**ZNF84 (Zinc finger protein 84), Homo sapiens [P51523]**

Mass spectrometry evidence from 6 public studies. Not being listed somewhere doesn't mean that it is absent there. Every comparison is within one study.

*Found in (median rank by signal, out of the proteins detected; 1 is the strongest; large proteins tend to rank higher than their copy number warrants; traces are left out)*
  Merkel cell carcinoma xenograft tumor (Homo sapiens with Mus musculus)  rank 7400 of 11000 (1 study)

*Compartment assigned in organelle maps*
  nucleus  NCI-H1975 cells, NCI-H2009 cells, NCI-H727 cells

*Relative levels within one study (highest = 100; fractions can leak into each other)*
  697 cells 100, RCH-ACV cells 73, RPMI-8402 cells 70, COG-LL-317 cells 69, down to NALM-6 cells 32

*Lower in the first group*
  induced hepatocytes vs iPSCs, both control, in induced hepatocytes differentiated from human iPSCs in culture vs human induced pluripotent stem cells: 2.9-fold (n=5)
  day 14 of neuronal differentiation vs undifferentiated iPSCs, in human KOLF2.1J iPSCs differentiated into neurons in culture: 2.3-fold (n=5)
  day 28 of neuronal differentiation vs undifferentiated iPSCs, in human KOLF2.1J iPSCs differentiated into neurons in culture: 1.7-fold (n=5)

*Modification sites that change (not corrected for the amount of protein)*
  S126 phosphorylation (P51523): 30 min anti-IgM stimulation vs unstimulated, both with DMSO solvent, in human BL-2 Burkitt lymphoma cells: 1.7-fold higher (n=2)
  S128 phosphorylation (P51523): 30 min anti-IgM stimulation vs unstimulated, both with DMSO solvent, in human BL-2 Burkitt lymphoma cells: 2-fold lower (n=2)